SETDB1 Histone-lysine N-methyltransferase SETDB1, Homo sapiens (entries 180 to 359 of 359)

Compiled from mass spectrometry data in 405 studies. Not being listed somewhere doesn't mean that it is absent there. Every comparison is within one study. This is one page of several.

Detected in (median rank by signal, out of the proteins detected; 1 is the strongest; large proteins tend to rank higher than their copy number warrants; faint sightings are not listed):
- lung; #4700 of 9800 (2 studies, 4100 to 5200)
- OCI-AML2 cells; #3400 of 5200 (2 studies, 2800 to 4000)
- U1 cells (Homo sapiens with Human immunodeficiency virus 1); #3800 of 6400 (1 study)
- AMO-1 cells; #3500 of 5300 (1 study)
- glioma stem cells; #4400 of 8500 (2 studies, 4200 to 4600)
- neural stem cells; #4400 of 8400 (2 studies, 4000 to 4800)
- CD4+CCR6+ T cells; #3400 of 5000 (1 study)
- A549-hACE2 cells (Homo sapiens with Severe acute respiratory syndrome coronavirus 2); #3900 of 6700 (1 study)
- OCI-AML5 cells; #3700 of 5900 (1 study)
- peripheral blood leukemia cells; #3600 of 5500 (1 study)
- LS1034 cells; #4300 of 7900 (1 study)
- colorectal cancer organoids; #3800 of 6200 (1 study)
- brain microvascular endothelial cells; #3400 of 4900 (1 study)
- choroid plexus organoids; #3900 of 6300 (1 study)
- HaCaT cells (Homo sapiens with Human alphaherpesvirus 1); #3700 of 5800 (1 study)
- OECM-1 cells; #4000 of 6700 (1 study)
- SIG-M5 cells; #3800 of 5800 (1 study)
- medulloblastoma; #4300 of 7700 (2 studies, 3600 to 5000)
- U2OS cells; #4200 of 7400 (9 studies, middle half 4000 to 4400)
- BT-549 cells; #4200 of 7200 (2 studies, 3900 to 4600)
- A549-hACE2 cells; #4100 of 6700 (1 study)
- SET-2 cells; #3800 of 5900 (1 study)
- OV81.2 cells; #4200 of 7200 (1 study)
- pleura; #3700 of 5500 (1 study)
- ovarian clear cell carcinoma cells; #3900 of 6100 (1 study)
- PC-3 cells; #4600 of 8300 (2 studies, 4200 to 4900)
- breast tumor; #4100 of 6700 (1 study)
- HT-29 cells; #4800 of 9100 (3 studies, 2700 to 5800)
- germinal vesicle oocytes; #3900 of 6000 (1 study)
- cerebral organoids; #4400 of 7500 (3 studies, 3100 to 4800)
- A549 cells (Homo sapiens with Severe acute respiratory syndrome coronavirus 2); #3900 of 6000 (2 studies, 3000 to 4800)
- SU.86.86 cells; #4500 of 7900 (1 study)
- EGI-1 cells; #3900 of 5800 (1 study)
- peripheral blood AML blasts; #3800 of 5500 (1 study)
- HFFF2 cells; #4200 of 6700 (1 study)
- MV4-11 cells; #4100 of 6300 (4 studies, 2400 to 4600)
- MFM223 and MDA-MB-231 cells; #4300 of 6900 (1 study)
- pancreatic cancer cells; #4300 of 7000 (2 studies)
- QBI-293 cells; #4300 of 7000 (1 study)
- mobilized peripheral blood CD34+ cells; #4700 of 8300 (1 study)
- PLB-985 cells; #4000 of 5900 (1 study)
- EOL-1 cells; #4000 of 5900 (1 study)
- A673 cells; #4100 of 6300 (1 study)
- MIA PaCa-2 cells; #4100 of 6100 (5 studies, 1500 to 5100)
- RS4;11 cells; #4100 of 5800 (1 study)
- telencephalic organoids; #4100 of 5900 (1 study)
- UT-7 cells; #4100 of 5900 (1 study)
- SK-N-BE(2) cells; #4300 of 6600 (2 studies, 3500 to 5100)
- liver sinusoidal endothelial cells; #4400 of 6800 (1 study)
- skin tumor; #4300 of 6500 (1 study)
- GP2d cells; #4200 of 6200 (1 study)
- valve interstitial cells; #4700 of 7600 (1 study)
- Calu-3 cells (Homo sapiens with Severe acute respiratory syndrome coronavirus 2); #4700 of 7500 (2 studies, 4500 to 4900)
- U937 cells; #4600 of 7300 (1 study)
- melanoma cells; #4700 of 7400 (1 study)
- MCF10A cells; #4700 of 7300 (4 studies, 2600 to 5500)
- midbrain organoids; #4400 of 6300 (1 study)
- A431 cells; #5000 of 8000 (2 studies, 4800 to 5200)
- medulloblastoma tumor; #5100 of 8300 (1 study)
- HFFF2 cells (Homo sapiens with Human betaherpesvirus 5); #4600 of 6800 (1 study)
- A2780 cells; #4800 of 7300 (1 study)
- leukemic stem/progenitor cells; #5000 of 7800 (1 study)
- SW1990 cells; #4700 of 7000 (1 study)
- SNU-423 cells; #4600 of 6600 (1 study)
- prostate cancer cells; #5500 of 9600 (1 study)
- iPSC-derived dopaminergic neurons; #5300 of 8800 (1 study)
- placenta barrier model; #4700 of 7000 (1 study)
- HUVEC; #4900 of 7500 (4 studies, 4100 to 5900)
- A549 cells (Homo sapiens with Influenza A virus); #5300 of 8800 (2 studies, 4300 to 6300)
- organotypic epidermis; #4600 of 6700 (1 study)
- iPSC-derived endothelial cells; #4700 of 6700 (1 study)
- DLD-1 cells; #5400 of 8900 (3 studies, 1800 to 5800)
- LM2 cells; #5000 of 7400 (1 study)
- PSN1 cells; #5500 of 8900 (1 study)
- hTERT RPE-1 cells; #5000 of 7100 (3 studies, 1100 to 5700)
- head and neck squamous cell carcinoma tumor; #5800 of 9200 (1 study)
- SK-MEL-147 cells; #5400 of 8000 (1 study)
- BLM cells; #5400 of 7700 (1 study)
- SW1463 cells; #5700 of 8600 (1 study)
- ovarian tumor; #5600 of 8100 (2 studies, 4900 to 6200)
- endothelial colony forming cells; #5700 of 8300 (1 study)
- SK-MEL-2 cells; #5600 of 8000 (1 study)
- LPS141 cells; #5800 of 8200 (1 study)

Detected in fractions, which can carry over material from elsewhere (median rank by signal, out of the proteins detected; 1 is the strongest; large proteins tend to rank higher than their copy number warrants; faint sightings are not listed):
- AMO-1 cells, cell surface; #370 of 3300 (1 study)
- neuroblastoma xenograft, plasma membrane; #1300 of 4500 (1 study)

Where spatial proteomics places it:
- nucleus; NCI-H727 cells, Flp-In 293 cells, liver, SGBS adipocytes, SGBS preadipocytes
- nucleosol; HCC827 cells, NCI-H322 cells

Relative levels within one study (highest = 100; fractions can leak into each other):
- HCC1187 cells 100, LCC2 cells 92, MCF7 cells 82, HCC1954 cells 63, down to HCC1937 cells 53
- induced pluripotent stem cells 100, embryoid bodies 92, foreskin fibroblasts 34
- induced pluripotent stem cells 100, HT-29 cells 37, RKO cells 27
- embryonic stem cells 100, embryoid bodies 86, foreskin fibroblasts 55
- induced pluripotent stem cells 100, HUVEC 33, iPSC-derived endothelial cells 26

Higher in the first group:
- brain microvessels isolated from post-mortem human cortex; development group (neonates and infants) vs children and adults: 2.8× (n=10)
- crude chromatin fraction of human HEK293 cells; heat shock vs control: 3.4× (n=3)
- crude chromatin fraction of human HEK293 cells; heat shock followed by recovery vs control: 2.7× (n=3)
- hepatic progenitor cells (day 9 of differentiation) derived from human embryonic stem cells; HNF4A DNA-binding domain deletion vs wild type, at day 9: quantified only in Day 9 DBD mutant (n=4)
- human HL-60 acute myeloid leukemia cells; venetoclax-azacitidine resistant subline vs parental: 2× (n=4)
- human induced pluripotent stem cells 201B7 vs human dermal fibroblasts HDF1388 in culture; iPSC 201B7 vs parental dermal fibroblasts: 4.2× (n=3)
- human K029A melanoma cells; chronic BRAF-inhibitor resistant vs parental, both DMSO-treated: 1.6× (n=3)
- human MCF-7 breast cancer cells FACS-sorted from 3D spheroids; co-culture with neural progenitor cells vs spheroids alone: 1.4× (n=4)
- human RPE1 cells arrested in G1 with palbociclib; palbociclib alone (enlarged) vs palbociclib plus Torin1 for 6 days: 1.6× (n=3)
- primary human umbilical vein endothelial cells (HUVEC); 1 mM glyoxal (48 h) vs untreated: 2× (n=4)

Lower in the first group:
- primary B cells isolated from human peripheral blood and cultured; EBV infection (14 days) vs uninfected: 1.4× (n=3)
- primary B cells isolated from human peripheral blood and cultured; EBV infection (28 days) vs uninfected: 1.5× (n=3)
- human CD4+ T cells infected in vitro with wild-type HIV-1; tazemetostat vs DMSO, wild-type HIV-1 infection: 2.1× (n=6)
- human cerebral organoids derived from stem cells; day 70 vs day 0 of differentiation: 1.4× (n=4)
- human cerebral organoids derived from stem cells; day 120 vs day 0 of differentiation: 1.6× (n=4)
- 10-week cortical organoids differentiated from human induced pluripotent stem cells vs human induced pluripotent stem cells (UCLiOO017-A-1 line); cortical organoids (IDMA medium) vs undifferentiated iPSCs: 3.4× (n=3)
- 10-week cortical organoids differentiated from human induced pluripotent stem cells vs human induced pluripotent stem cells (UCLiOO017-A-1 line); cortical organoids (BrainPhys medium) vs undifferentiated iPSCs: 5.5× (n=3)
- human cultured cell line; 17-AAG vs DMSO, in CHIP knockout cells: 2.3× (n=3)
- human DLD-1 colorectal cancer cells; WEHI-092 (10 µM, 6 h) vs DMSO: 1.8× (n=5)
- human DLD-1 colorectal adenocarcinoma cells; WEHI-092 (6 h) vs DMSO: 1.8× (n=5)
- human GSC456 glioblastoma stem cells; YRDC knockdown vs control knockdown, both in high threonine medium: 1.9× (n=4)
- human HEK293 cells grown on galactose medium; HA-tagged Orf9b expression vs mock, in TOM70 knockdown cells: quantified only in KD mock (n=4)
- human HEK293T cells; CerS6-Flag transfection vs empty vector: 1.8× (n=4)
- human HMC3 microglial cells; narciclasine (24 h) vs DMSO: 1.5× (n=3)
- human HMC3 microglial cells; Torin2 (24 h) vs DMSO: 1.7× (n=3)
- induced hepatocytes differentiated from human iPSCs in culture vs human induced pluripotent stem cells; induced hepatocytes vs iPSCs, both control: 2.3× (n=5)
- human hiPSC-derived Ngn2-induced neurons vs human hiPSCs; Ngn2-induced neurons (18 days) vs hiPSCs: 2.4× (n=2)
- H9 human embryonic stem cells differentiating into induced neurons by NGN2 induction; day 2 vs day 0 of neuronal differentiation: 1.4× (n=2)
- H9 human embryonic stem cells differentiating into induced neurons by NGN2 induction; day 4 vs day 0 of neuronal differentiation: 1.4× (n=2)
- H9 human embryonic stem cells differentiating into induced neurons by NGN2 induction; day 6 vs day 0 of neuronal differentiation: 1.3× (n=2)
- H9 human embryonic stem cells differentiating into induced neurons by NGN2 induction; day 8 vs day 0 of neuronal differentiation: 1.5× (n=2); this study has 2 more such comparisons
- human iPSC-derived cardiomyocytes; day 60 vs day 5 of maturation, wild type: 3.9× (n=3)
- human iPSC-derived cardiomyocytes; day 60 vs day 5 of maturation, cTnC D65A mutant: 3.7× (n=3)
- human iPSC-derived endothelial cells vs human induced pluripotent stem cells; iPSC-derived endothelial cells (day 21) vs undifferentiated iPSCs: 3.6× (n=3)
- human induced pluripotent stem cells differentiated into keratinocytes in culture; day 17 of differentiation vs day 0: 1.7× (n=5)
- human KOLF2.1J iPSCs differentiated into neurons in culture; day 10 of neuronal differentiation vs undifferentiated iPSCs: 1.9× (n=5)
- human KOLF2.1J iPSCs differentiated into neurons in culture; day 14 of neuronal differentiation vs undifferentiated iPSCs: 2.3× (n=5)
- human KOLF2.1J iPSCs differentiated into neurons in culture; day 21 of neuronal differentiation vs undifferentiated iPSCs: 2.2× (n=5)
- human KOLF2.1J iPSCs differentiated into neurons in culture; day 28 of neuronal differentiation vs undifferentiated iPSCs: 4.9× (n=5)
- human NGN3-inducible iPSC-derived neurons (NGN3m line) differentiated in culture; day 3 vs day 0 of doxycycline-induced NGN3 differentiation: 1.6× (n=3)
- human NGN3-inducible iPSC-derived neurons (NGN3m line) differentiated in culture; day 5 vs day 0 of doxycycline-induced NGN3 differentiation: 1.8× (n=3)
- human Ff-I01 iPSCs differentiated into hepatocyte-like cells in 2D culture; day 4 of differentiation vs day 0 iPSCs: 1.6× (n=2)
- human Ff-I01 iPSCs differentiated into hepatocyte-like cells in 2D culture; day 9 of differentiation vs day 0 iPSCs: 1.5× (n=3)
- human Ff-I01 iPSCs differentiated into hepatocyte-like cells in 2D culture; day 11 of differentiation vs day 0 iPSCs: 1.6× (n=3)
- human Ff-I01 iPSCs differentiated into hepatocyte-like cells in 2D culture; day 13 of differentiation vs day 0 iPSCs: 2× (n=3); this study has 2 more such comparisons
- human LNCaP cells grown in charcoal-stripped serum medium; 10 nM R1881 vs ethanol vehicle: 1.8× (n=3)
- human MCF7 breast cancer cells; tamoxifen-resistant (TAMR) cells with 4-hydroxytamoxifen vs parental cells in normal medium: 1.6× (n=3)
- human MOLM-14 acute myeloid leukemia cells; 100 nM crenolanib vs DMSO control: 1.4× (n=3)
- pancreatic cells differentiated in vitro from human embryonic stem cell line HUES8; day 59 duct-like organoids vs day 13 pancreatic progenitors: 1.4× (n=3)
- human PaTu-8902 pancreatic cancer cells; 5 uM brequinar (7 days) vs DMSO: 1.5× (n=3)
- human PaTu-8988T pancreatic cancer cells; 5 uM brequinar (24 h) vs DMSO: 1.4× (n=3)
- human SW1222 colorectal cancer cells; acidic pH 6.4 vs pH 7.4, both in hypoxia: 1.7× (n=3)
- tissue-engineered human veins; reconditioning with whole blood vs decellularized: 1.5× (n=15)

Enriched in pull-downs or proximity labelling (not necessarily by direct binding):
- streptavidin pull-downs of biotinylated proteins from human cells with doxycycline-inducible TurboID fusions; RAF1 catalytic domain-TurboID vs GFP-TurboID, both serum starved for 20 h: 5.2× (n=3)
- nascent DNA iPOND pull-downs from human HCT116 cells; EdU-biotin nascent DNA pull-down vs no biotin-azide control: quantified only in untreated (n=3)
- Af1521 macrodomain pull-downs from human HEK293T cells expressing YFP-PARP14 vs empty control-bead pull-downs from human HEK293T cells expressing YFP-PARP14; Af1521 beads vs empty beads, with macrodomain 1 mutant PARP14 expressed: 2.4× (n=5, technical repeats)
- anti-immunoprecipitates from human iPSC-derived striatal neurons; anti-HTT antibody pull-down vs anti-GFP antibody pull-down: 39× (n=12)
- streptavidin pull-downs of biotinylated proteins from human MRC-5/hTERT lung fibroblasts expressing TurboID fusions; IRF9-TurboID vs TurboID-GFP, both with IFN-α2 for 20 min: quantified only in IRF9 20 min (n=3)
- anti-FLAG pull-downs from human RCC4 cells; Flag-VHL pull-down vs control pull-down: quantified only in Flag-VHL (n=3)
- GFP-Trap pull-downs from human RPE1 WDR34 knockout cells stably expressing GFP-tagged proteins; GFP-WDR34 wild type pull-down vs GFP alone: 9.4× (n=2)
- streptavidin pull-downs of biotinylated proteins from human RPE1 cells stably expressing mCherry-p62; miniTurbo-mCherry-p62 proximity labelling vs mCherry-p62 without miniTurbo: 2× (n=4)
- streptavidin pull-downs from human U2OS Flp-In T-REx cells expressing TurboID fusions, induced with tetracycline for 24 h; TurboID-Δ133p53β pull-down vs TurboID alone: 2.1× (n=3)
- RIME chromatin pull-downs from human VCaP cells; SUMO2/3 pull-down vs IgG control pull-down, vehicle-treated: quantified only in SUMO DMSO vehicle (n=3)

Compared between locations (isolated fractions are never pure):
- Homo sapiens; fibroblasts vs iPSCs: 3× lower (n=3)
- Homo sapiens; foreskin fibroblasts vs H9 embryonic stem cells: 1.5× lower (n=3)
- Homo sapiens; foreskin fibroblasts vs HS980 embryonic stem cells: 1.8× lower (n=3)
- Homo sapiens HEK293F cells; nuclear fraction vs cytoplasmic fraction: 5.5× higher (n=4)
- human HEK293T cells expressing cleavable epitope-tagged REEP5; microsomes vs cell lysate: 1.6× lower (n=3)
- human HEK293T cells expressing cleavable epitope-tagged SEC61b; microsomes vs cell lysate: 1.7× lower (n=3)
- Homo sapiens; HT-29 cells vs iPSCs: 2.7× lower (n=3)
- Homo sapiens; HUVECs vs iPSCs: 2.9× lower (n=3)
- Homo sapiens; RKO cells vs iPSCs: 3.7× lower (n=3)

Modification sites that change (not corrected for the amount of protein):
- S1066 phosphorylation (Q15047): human 5637 bladder cancer cells; hypoxia and glucose deprivation vs normoxia and glucose-replete: 1.8× lower (n=3)
- S1066 phosphorylation (Q15047): human BL-2 Burkitt lymphoma cells; 30 min anti-IgM stimulation vs unstimulated, both with DMSO solvent: 1.7× lower (n=2)
- S1066 phosphorylation (Q15047): human NCI-H358 lung cancer cells; MRTX1257 (24 h) vs DMSO: 2.1× lower (n=4)
- S1066 phosphorylation (Q15047): human HCT116 cells; Salmonella infection (30 min) vs uninfected: 1.8× lower (n=3)
- S1066 phosphorylation (Q15047): human MIA PaCa-2 pancreatic cancer cells; MRTX1257 (24 h) vs DMSO: 2.3× lower (n=4)
- S1066 phosphorylation (Q15047): human OVCAR5 ovarian cancer cells; cisplatin for 24 h vs untreated, V5-CT45 cells: 1.7× lower (n=4)
- S1066 phosphorylation (Q15047): human RPE1 epithelial cells; DYRK1B-SFB overexpression (doxycycline, 36 h) vs DYRK1B control line: 5× lower (n=2)
- S1066 phosphorylation (Q15047): human RPE-1 retinal pigment epithelial cells; DYRK1A(WT)-SFB overexpression vs parental: 3.3× lower (n=4)
- S1066 phosphorylation (Q15047): human RPE-1 retinal pigment epithelial cells; kinase-dead DYRK1A(K188R)-SFB vs wild-type DYRK1A-SFB overexpression: 3.1× higher (n=4)
- S1066 phosphorylation (Q15047): human pluripotent stem cells differentiating into cerebral organoids; 4 days vs 0 min of differentiation: 1.5× lower (n=4)
- S1066 phosphorylation (Q15047): human pluripotent stem cells differentiating into cerebral organoids; 8 days vs 0 min of differentiation: 2× lower (n=4)
- S1066 phosphorylation (Q15047): human SW837 colorectal cancer cells; MRTX1257 (24 h) vs DMSO: 1.4× lower (n=4)
- S1066 phosphorylation (Q15047): human U251 glioblastoma cells; 10 µM ALGERNON (72 h) vs untreated: 1.9× higher (n=4)
- S1184 phosphorylation (Q15047): human cardiac myocytes (HCM) in culture; 10% serum (10 min) vs untreated: 2.1× higher (n=4)
- S532 phosphorylation (Q15047): human DLD-1 cells; 10% serum (10 min) vs untreated: 22× higher (n=4)
- T223 phosphorylation (Q15047): human cardiac myocytes (HCM) in culture; 10% serum (10 min) vs untreated: 10× lower (n=4)